Metabolites identified in sputum from people with cystic fibrosis receiving tobramycin, by HILIC LC-MS/MS

Sputum was collected from people with cystic fibrosis who were being treated with tobramycin, an aminoglycoside antibiotic often inhaled to control chronic Pseudomonas aeruginosa lung infection. Metabolites were extracted with methanol and then water/methanol and separated by hydrophilic interaction chromatography, which retains very polar compounds such as aminoglycosides. Some of the patients also carried the mould Aspergillus in their airways. Compounds were named by matching fragment spectra to reference libraries.

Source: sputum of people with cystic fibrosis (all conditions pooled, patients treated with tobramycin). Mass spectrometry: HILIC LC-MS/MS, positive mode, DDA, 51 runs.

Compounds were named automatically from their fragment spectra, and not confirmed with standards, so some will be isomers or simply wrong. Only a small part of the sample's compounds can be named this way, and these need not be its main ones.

Compound	Runs identified in
Cystine	51/51
N6,N6,N6-Trimethyllysine	49/51
Nebramine	49/51
Methionine	40/51
Phenylalanine	32/51
N-Acetylglucosamine	31/51
Adenosine	26/51
TMP	23/51
Pseudouridine	15/51
Tetrahydroharman-3-carboxylic acid	15/51
Tyrosyl-proline	14/51
N-Acetylhistidine	13/51
Gly-Tyr	12/51
N8-Acetylspermidine	12/51
Pantothenic acid	12/51
N,N'-Diacetylcadaverine	10/51
Glycyl-phenylalanine	9/51
Citrulline	8/51
Thymidine	8/51
Tyrosine	7/51
N-Methyllysine	6/51
N1-Acetylspermine	6/51
5'-Methylthioadenosine	5/51
gamma-Glutamylmethionine	5/51
N,N'-Diacetylputrescine	5/51
Cyclo(Trp-Pro)	4/51
Glycerophosphocholine	4/51
N-Acetyltryptophan	4/51
Fumiquinazoline A	3/51

Nebramine, a pseudodisaccharide fragment of tobramycin, appears in nearly every run, consistent with the antibiotic reaching the airway. Several acetylated polyamines and diamines (N8-acetylspermidine, N1-acetylspermine, N,N'-diacetylputrescine, N,N'-diacetylcadaverine) are present, and the Aspergillus fumigatus alkaloid fumiquinazoline A turns up in a few runs. The 51 runs come from extracts of only six patients, so run counts reflect repeated measurements rather than separate individuals. Names come from spectral matches alone and the list is not ordered by abundance.